Title: Proteins in cultured human olfactory neuroepithelial cells from healthy non-cannabis users [1-293 of 2930]

Cells were collected by brushing the middle and upper nasal turbinates of healthy adults who did not use cannabis. They were grown in DMEM/F12 with fetal bovine serum up to passage four, frozen, then thawed and cultured together before whole-cell protein extraction. These cultures are used as an accessible, living model of neural-lineage cells in psychiatric research, and here they serve as the reference group for a study of schizophrenia and chronic cannabis use.

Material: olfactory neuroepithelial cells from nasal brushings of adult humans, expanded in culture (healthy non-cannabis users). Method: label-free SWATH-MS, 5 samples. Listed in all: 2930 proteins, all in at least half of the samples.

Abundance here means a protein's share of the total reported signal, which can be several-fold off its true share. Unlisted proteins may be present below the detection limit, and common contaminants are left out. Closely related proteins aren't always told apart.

1. VIM (Vimentin) [4.6%]
2. ANXA2 (Annexin A2) [1.2%]
3. H4C1 (Histone H4) [1.1%]
4. PFN1 (Profilin-1) [1%]
5. PKM (Pyruvate kinase PKM) [1%]
6. TUBB (Tubulin beta chain) [0.98%]
7. EEF1A1 (Elongation factor 1-alpha 1) [0.93%]
8. LGALS1 (Galectin-1) [0.89%]
9. TAGLN (Transgelin) [0.72%]
10. S100A6 (Protein S100-A6) [0.71%]
11. PPIA (Peptidyl-prolyl cis-trans isomerase A) [0.69%]
12. GAPDH (Glyceraldehyde-3-phosphate dehydrogenase) [0.58%]
13. S100A11 (Protein S100-A11) [0.56%]
14. TPI1 (Triosephosphate isomerase) [0.52%]
15. PRDX1 (Peroxiredoxin-1) [0.48%]
16. ANXA1 (Annexin A1) [0.48%]
17. CALR (Calreticulin) [0.45%]
18. ENO1 (Alpha-enolase) [0.42%]
19. RPSA (40S ribosomal protein SA) [0.4%]
20. TUBB6 (Tubulin beta-6 chain) [0.4%]
21. PDIA3 (Protein disulfide-isomerase A3) [0.38%]
22. EEF2 (Elongation factor 2) [0.37%]
23. HSPA5 (Endoplasmic reticulum chaperone BiP) [0.36%]
24. LMNA (Prelamin-A/C) [0.36%]
25. TMSB4X (Thymosin beta-4) [0.35%]
26. MYH9 (Myosin-9) [0.31%]
27. SERPINH1 (Serpin H1) [0.31%]
28. TAGLN2 (Transgelin-2) [0.3%]
29. RPS3 (Small ribosomal subunit protein uS3) [0.3%]
30. CLIC1 (Chloride intracellular channel protein 1) [0.3%]
31. PPIB (Peptidyl-prolyl cis-trans isomerase B) [0.29%]
32. ANXA5 (Annexin A5) [0.29%]
33. ZYX (Zyxin) [0.29%]
34. HSPA8 (Heat shock cognate 71 kDa protein) [0.29%]
35. RPS18 (Small ribosomal subunit protein uS13) [0.28%]
36. ATP5F1B (ATP synthase F(1) complex subunit beta, mitochondrial) [0.27%]
37. RPS7 (Small ribosomal subunit protein eS7) [0.27%]
38. RPS9 (40S ribosomal protein S9) [0.27%]
39. YWHAZ (14-3-3 protein zeta/delta) [0.26%]
40. ITGB1 (Integrin beta-1) [0.26%]
41. ATP5F1A (ATP synthase F(1) complex subunit alpha, mitochondrial) [0.25%]
42. RPS8 (Small ribosomal subunit protein eS8) [0.25%]
43. HSP90AA1 (Heat shock protein HSP 90-alpha) [0.25%]
44. NPM1 (Nucleophosmin) [0.25%]
45. THBS1 (Thrombospondin-1) [0.24%]
46. CFL1 (Cofilin-1) [0.24%]
47. RPLP2 (Large ribosomal subunit protein P2) [0.23%]
48. NCL (Nucleolin) [0.23%]
49. DSTN (Destrin) [0.22%]
50. PRDX6 (Peroxiredoxin-6) [0.22%]
51. RPL6 (Large ribosomal subunit protein eL6) [0.21%]
52. RPL7A (Large ribosomal subunit protein eL8) [0.21%]
53. PCBP1 (Poly(rC)-binding protein 1) [0.21%]
54. CAVIN1 (Caveolae-associated protein 1) [0.2%]
55. UGP2 (UTP--glucose-1-phosphate uridylyltransferase) [0.2%]
56. RPL24 (Large ribosomal subunit protein eL24) [0.2%]
57. HSPD1 (60 kDa heat shock protein, mitochondrial) [0.2%]
58. HSP90B1 (Endoplasmin) [0.2%]
59. PLIN3 (Perilipin-3) [0.2%]
60. RACK1 (Small ribosomal subunit protein RACK1) [0.19%]
61. RPS6 (Small ribosomal subunit protein eS6) [0.19%]
62. ACTR3 (Actin-related protein 3) [0.19%]
63. ACTN4 (Alpha-actinin-4) [0.19%]
64. CAP1 (Adenylyl cyclase-associated protein 1) [0.19%]
65. RCN1 (Reticulocalbin-1) [0.19%]
66. CD44 (CD44 antigen) [0.19%]
67. EIF4A1 (Eukaryotic initiation factor 4A-I) [0.19%]
68. P4HB (Protein disulfide-isomerase) [0.19%]
69. GSTO1 (Glutathione S-transferase omega-1) [0.19%]
70. RPL13 (Large ribosomal subunit protein eL13) [0.18%]
71. UBA1 (Ubiquitin-like modifier-activating enzyme 1) [0.18%]
72. HSPE1 (10 kDa heat shock protein, mitochondrial) [0.18%]
73. MDH2 (Malate dehydrogenase, mitochondrial) [0.18%]
74. CKAP4 (Cytoskeleton-associated protein 4) [0.18%]
75. HNRNPA2B1 (Heterogeneous nuclear ribonucleoproteins A2/B1) [0.18%]
76. YWHAQ (14-3-3 protein theta) [0.18%]
77. MARCKS (Myristoylated alanine-rich C-kinase substrate) [0.18%]
78. ALDOA (Fructose-bisphosphate aldolase A) [0.18%]
79. RPL7 (Large ribosomal subunit protein uL30) [0.18%]
80. ANXA6 (Annexin A6) [0.17%]
81. GSTP1 (Glutathione S-transferase P) [0.17%]
82. VCP (Transitional endoplasmic reticulum ATPase) [0.17%]
83. PRKCSH (Glucosidase 2 subunit beta) [0.17%]
84. PDIA6 (Protein disulfide-isomerase A6) [0.17%]
85. FASN (Fatty acid synthase) [0.17%]
86. RAN (GTP-binding nuclear protein Ran) [0.17%]
87. RPS2 (Small ribosomal subunit protein uS5) [0.17%]
88. AHNAK (Neuroblast differentiation-associated protein AHNAK) [0.17%]
89. FLNA (Filamin-A) [0.16%]
90. ARHGDIA (Rho GDP-dissociation inhibitor 1) [0.16%]
91. HNRNPA1 (Heterogeneous nuclear ribonucleoprotein A1) [0.16%]
92. KPNB1 (Importin subunit beta-1) [0.16%]
93. EEF1B2 (Elongation factor 1-beta) [0.16%]
94. PDLIM7 (PDZ and LIM domain protein 7) [0.16%]
95. LASP1 (LIM and SH3 domain protein 1) [0.16%]
96. RPS28 (Small ribosomal subunit protein eS28) [0.16%]
97. CANX (Calnexin) [0.16%]
98. HSPB1 (Heat shock protein beta-1) [0.15%]
99. SH3BGRL3 (SH3 domain-binding glutamic acid-rich-like protein 3) [0.15%]
100. STMN1 (Stathmin) [0.15%]
101. CAV1 (Caveolin-1) [0.15%]
102. FKBP10 (Peptidyl-prolyl cis-trans isomerase FKBP10) [0.15%]
103. RPL8 (Large ribosomal subunit protein uL2) [0.15%]
104. SND1 (Staphylococcal nuclease domain-containing protein 1) [0.14%]
105. UGDH (UDP-glucose 6-dehydrogenase) [0.14%]
106. COL1A2 (Collagen alpha-2(I) chain) [0.14%]
107. MIF (Macrophage migration inhibitory factor) [0.14%]
108. RPS16 (Small ribosomal subunit protein uS9) [0.14%]
109. H1-5 (Histone H1.5) [0.14%]
110. LRRC59 (Leucine-rich repeat-containing protein 59) [0.14%]
111. PSAT1 (Phosphoserine aminotransferase) [0.14%]
112. VAT1 (Synaptic vesicle membrane protein VAT-1 homolog) [0.14%]
113. GARS1 (Glycine--tRNA ligase) [0.14%]
114. WARS1 (Tryptophan--tRNA ligase, cytoplasmic) [0.14%]
115. SFPQ (Splicing factor, proline- and glutamine-rich) [0.14%]
116. FSCN1 (Fascin) [0.13%]
117. RPL4 (Large ribosomal subunit protein uL4) [0.13%]
118. CLIC4 (Chloride intracellular channel protein 4) [0.13%]
119. RPL18 (60S ribosomal protein L18) [0.13%]
120. NONO (Non-POU domain-containing octamer-binding protein) [0.13%]
121. ILF3 (Interleukin enhancer-binding factor 3) [0.13%]
122. RPL27A (Large ribosomal subunit protein uL15) [0.13%]
123. LDHA (L-lactate dehydrogenase A chain) [0.13%]
124. TCP1 (T-complex protein 1 subunit alpha) [0.13%]
125. PGAM1 (Phosphoglycerate mutase 1) [0.13%]
126. RPL23A (Large ribosomal subunit protein uL23) [0.13%]
127. TKT (Transketolase) [0.13%]
128. MSN (Moesin) [0.13%]
129. RPL9 (Large ribosomal subunit protein uL6) [0.13%]
130. CAPNS1 (Calpain small subunit 1) [0.13%]
131. GDI2 (Rab GDP dissociation inhibitor beta) [0.13%]
132. RPS14 (40S ribosomal protein S14) [0.13%]
133. CCT6A (T-complex protein 1 subunit zeta) [0.13%]
134. PHB2 (Prohibitin-2) [0.12%]
135. RPL5 (Large ribosomal subunit protein uL18) [0.12%]
136. CNN3 (Calponin-3) [0.12%]
137. CCT4 (T-complex protein 1 subunit delta) [0.12%]
138. EEF1D (Elongation factor 1-delta) [0.12%]
139. RPN1 (Dolichyl-diphosphooligosaccharide--protein glycosyltransferase subunit 1) [0.12%]
140. SEPTIN2 (Septin-2) [0.12%]
141. PEBP1 (Phosphatidylethanolamine-binding protein 1) [0.12%]
142. SET (Protein SET) [0.12%]
143. LDHB (L-lactate dehydrogenase B chain) [0.12%]
144. CALU (Calumenin) [0.12%]
145. VCL (Vinculin) [0.12%]
146. PRDX5 (Peroxiredoxin-5, mitochondrial) [0.12%]
147. HSPA1B (Heat shock 70 kDa protein 1B) [0.11%]
148. HSPA9 (Stress-70 protein, mitochondrial) [0.11%]
149. EHD2 (EH domain-containing protein 2) [0.11%]
150. TXNDC5 (Thioredoxin domain-containing protein 5) [0.11%]
151. H3BNC9 (Cytoplasmic polyadenylation element-binding protein 1) [0.11%]
152. RPS3A (Small ribosomal subunit protein eS1) [0.11%]
153. RPS4X (Small ribosomal subunit protein eS4, X isoform) [0.11%]
154. CAND1 (Cullin-associated NEDD8-dissociated protein 1) [0.11%]
155. RPS27A (Ubiquitin-ribosomal protein eS31 fusion protein) [0.11%]
156. RRBP1 (Ribosome-binding protein 1) [0.11%]
157. ACLY (ATP-citrate synthase) [0.11%]
158. ANPEP (Aminopeptidase N) [0.11%]
159. TPM4 (Tropomyosin alpha-4 chain) [0.11%]
160. STOM (Stomatin) [0.11%]
161. EIF5A (Eukaryotic translation initiation factor 5A-1) [0.11%]
162. RAB7A (Ras-related protein Rab-7a) [0.11%]
163. RPS24 (40S ribosomal protein S24) [0.11%]
164. CNN2 (Calponin) [0.11%]
165. CORO1C (Coronin-1C) [0.11%]
166. SEPTIN9 (Septin-9) [0.11%]
167. MDH1 (Malate dehydrogenase, cytoplasmic) [0.11%]
168. FH (Fumarate hydratase, mitochondrial) [0.11%]
169. RPL19 (Large ribosomal subunit protein eL19) [0.11%]
170. BASP1 (Brain acid soluble protein 1) [0.1%]
171. ERP29 (Endoplasmic reticulum resident protein 29) [0.1%]
172. GANAB (Neutral alpha-glucosidase AB) [0.1%]
173. HSP90AB1 (Heat shock protein HSP 90-beta) [0.1%]
174. AKR1B1 (Aldo-keto reductase family 1 member B1) [0.1%]
175. RPL3 (Large ribosomal subunit protein uL3) [0.1%]
176. CCT2 (T-complex protein 1 subunit beta) [0.1%]
177. PHGDH (D-3-phosphoglycerate dehydrogenase) [0.1%]
178. RCN3 (Reticulocalbin-3) [0.1%]
179. PPP2R1A (Serine/threonine-protein phosphatase 2A 65 kDa regulatory subunit A alpha isoform) [0.1%]
180. PGD (6-phosphogluconate dehydrogenase, decarboxylating) [0.1%]
181. ENO2 (Gamma-enolase) [0.1%]
182. PRDX3 (Thioredoxin-dependent peroxide reductase, mitochondrial) [0.1%]
183. NAP1L1 (Nucleosome assembly protein 1-like 1) [0.1%]
184. RPL17 (60S ribosomal protein L17) [0.1%]
185. VDAC2 (Non-selective voltage-gated ion channel VDAC2) [0.1%]
186. IQGAP1 (Ras GTPase-activating-like protein IQGAP1) [0.1%]
187. EEF1G (Elongation factor 1-gamma) [0.1%]
188. RPL13A (Large ribosomal subunit protein uL13) [0.099%]
189. PDIA4 (Protein disulfide-isomerase A4) [0.099%]
190. CCT3 (T-complex protein 1 subunit gamma) [0.098%]
191. GOT2 (Aspartate aminotransferase, mitochondrial) [0.098%]
192. TPM3 (Epididymis luminal protein 189) [0.098%]
193. PGK1 (Phosphoglycerate kinase 1) [0.098%]
194. PSMD3 (26S proteasome non-ATPase regulatory subunit 3) [0.097%]
195. PGLS (6-phosphogluconolactonase) [0.097%]
196. LMNB2 (Lamin-B2) [0.097%]
197. RPN2 (Dolichyl-diphosphooligosaccharide--protein glycosyltransferase subunit 2) [0.096%]
198. TPT1 (Translationally-controlled tumor protein) [0.096%]
199. RPL29 (Large ribosomal subunit protein eL29) [0.096%]
200. DDOST (Dolichyl-diphosphooligosaccharide--protein glycosyltransferase 48 kDa subunit) [0.096%]
201. RPL15 (Large ribosomal subunit protein eL15) [0.095%]
202. RPS23 (Small ribosomal subunit protein uS12) [0.094%]
203. TLN1 (Talin-1) [0.094%]
204. PFKP (ATP-dependent 6-phosphofructokinase, platelet type) [0.094%]
205. PSMB1 (Proteasome subunit beta type-1) [0.093%]
206. HYOU1 (Hypoxia up-regulated protein 1) [0.093%]
207. COL1A1 (Collagen alpha-1(I) chain) [0.093%]
208. ACTR2 (Actin-related protein 2) [0.093%]
209. ARPC4 (Actin-related protein 2/3 complex subunit 4) [0.093%]
210. S100A4 (Protein S100-A4) [0.092%]
211. CUTA (Protein CutA) [0.092%]
212. FLNC (Filamin-C) [0.091%]
213. PSMA5 (Proteasome subunit alpha type-5) [0.091%]
214. RPL28 (60S ribosomal protein L28) [0.091%]
215. LMAN1 (Protein ERGIC-53) [0.09%]
216. AHCY (Adenosylhomocysteinase) [0.089%]
217. DDX5 (Probable ATP-dependent RNA helicase DDX5) [0.089%]
218. RPS19 (Small ribosomal subunit protein eS19) [0.088%]
219. HNRNPU (Heterogeneous nuclear ribonucleoprotein U) [0.088%]
220. CYB5R3 (NADH-cytochrome b5 reductase 3) [0.088%]
221. DPYSL2 (Dihydropyrimidinase-related protein 2) [0.088%]
222. VDAC1 (Non-selective voltage-gated ion channel VDAC1) [0.087%]
223. THY1 (Thy-1 membrane glycoprotein) [0.087%]
224. PA2G4 (Proliferation-associated protein 2G4) [0.085%]
225. HNRNPM (Heterogeneous nuclear ribonucleoprotein M) [0.085%]
226. DDX17 (Probable ATP-dependent RNA helicase DDX17) [0.085%]
227. PRDX2 (Peroxiredoxin-2) [0.085%]
228. CAPZB (Capping protein (Actin filament) muscle Z-line, beta, isoform CRA_d) [0.085%]
229. TXNRD1 (Thioredoxin reductase 1, cytoplasmic) [0.084%]
230. SEC22B (Vesicle-trafficking protein SEC22b) [0.083%]
231. SRSF3 (Serine/arginine-rich splicing factor 3) [0.083%]
232. GLUD1 (Glutamate dehydrogenase 1, mitochondrial) [0.083%]
233. HDLBP (High density lipoprotein binding protein (Vigilin), isoform CRA_a) [0.083%]
234. CAPN1 (Calpain-1 catalytic subunit) [0.083%]
235. PDLIM5 (PDZ and LIM domain protein 5) [0.083%]
236. ESYT1 (Extended synaptotagmin-1) [0.082%]
237. YWHAG (14-3-3 protein gamma) [0.082%]
238. CS (Citrate synthase, mitochondrial) [0.082%]
239. ARPC3 (Actin-related protein 2/3 complex subunit 3) [0.082%]
240. KHSRP (Far upstream element-binding protein 2) [0.081%]
241. CAPN2 (Calpain-2 catalytic subunit) [0.081%]
242. AP2B1 (AP-2 complex subunit beta) [0.081%]
243. NIBAN2 (Protein Niban 2) [0.081%]
244. MATR3 (Matrin-3) [0.081%]
245. GSN (Gelsolin) [0.081%]
246. ALDH18A1 (Delta-1-pyrroline-5-carboxylate synthase) [0.08%]
247. TARS1 (Threonine--tRNA ligase 1, cytoplasmic) [0.08%]
248. MVP (Major vault protein) [0.08%]
249. RPS12 (Small ribosomal subunit protein eS12) [0.08%]
250. GPI (Glucose-6-phosphate isomerase) [0.08%]
251. SERPINB6 (Serpin B6) [0.08%]
252. GLO1 (Lactoylglutathione lyase) [0.08%]
253. ARPC2 (Actin-related protein 2/3 complex subunit 2) [0.079%]
254. IARS1 (Isoleucine--tRNA ligase, cytoplasmic) [0.079%]
255. COPB2 (Coatomer subunit beta') [0.079%]
256. CBR1 (Carbonyl reductase [NADPH] 1) [0.079%]
257. IMPDH2 (Inosine-5'-monophosphate dehydrogenase 2) [0.079%]
258. RPS21 (Small ribosomal subunit protein eS21) [0.079%]
259. ILK (Scaffold protein ILK) [0.078%]
260. FKBP9 (Peptidyl-prolyl cis-trans isomerase FKBP9) [0.078%]
261. RPL22 (Large ribosomal subunit protein eL22) [0.078%]
262. DAB2 (Disabled homolog 2) [0.078%]
263. PCNA (Proliferating cell nuclear antigen) [0.078%]
264. ACO1 (Cytoplasmic aconitate hydratase) [0.078%]
265. NQO1 (NAD(P)H dehydrogenase [quinone] 1) [0.078%]
266. EIF3A (Eukaryotic translation initiation factor 3 subunit A) [0.077%]
267. NME1-NME2 (Nucleoside diphosphate kinase) [0.077%]
268. ARPC5 (Actin-related protein 2/3 complex subunit 5) [0.077%]
269. FN1 (Fibronectin) [0.077%]
270. EZR (Ezrin) [0.077%]
271. PLS3 (Plastin-3) [0.077%]
272. EIF3E (Eukaryotic translation initiation factor 3 subunit E) [0.077%]
273. SLC1A5 (Neutral amino acid transporter B(0)) [0.076%]
274. CFL2 (Cofilin-2) [0.076%]
275. HNRNPA3 (Heterogeneous nuclear ribonucleoprotein A3) [0.076%]
276. P4HA2 (Prolyl 4-hydroxylase subunit alpha-2) [0.076%]
277. RPS20 (Small ribosomal subunit protein uS10) [0.075%]
278. ATP6V1B2 (V-type proton ATPase subunit B, brain isoform) [0.075%]
279. RPL31 (Large ribosomal subunit protein eL31) [0.075%]
280. TMEM43 (Transmembrane protein 43) [0.075%]
281. YWHAB (14-3-3 protein beta/alpha) [0.075%]
282. PSMA4 (Proteasome subunit alpha type-4) [0.075%]
283. PABPC1 (Polyadenylate-binding protein 1) [0.074%]
284. AARS1 (Alanine--tRNA ligase, cytoplasmic) [0.074%]
285. RNH1 (Ribonuclease inhibitor) [0.074%]
286. PEA15 (Astrocytic phosphoprotein PEA-15) [0.074%]
287. RUVBL2 (RuvB-like 2) [0.074%]
288. USO1 (General vesicular transport factor p115) [0.074%]
289. ATP6V1A (V-type proton ATPase catalytic subunit A) [0.074%]
290. PSMC5 (26S proteasome regulatory subunit 8) [0.074%]
291. CNDP2 (Cytosolic non-specific dipeptidase) [0.073%]
292. HNRNPF (Heterogeneous nuclear ribonucleoprotein F) [0.073%]
293. GNAI2 (Guanine nucleotide-binding protein G(i) subunit alpha-2) [0.073%]

Values are each protein's share of the total measured signal, not absolute amounts. Vimentin stands well above everything else. Annexins, profilin, transgelin, galectin-1 and S100 proteins follow, together with glycolytic enzymes, a cytoskeletal and adhesion-rich profile typical of cells spreading on plastic. Keratin 18 is detected only at low levels, and expanded nasal brushing cultures are largely mesenchymal-like, so they should not be read as the mature olfactory epithelium found in the nose.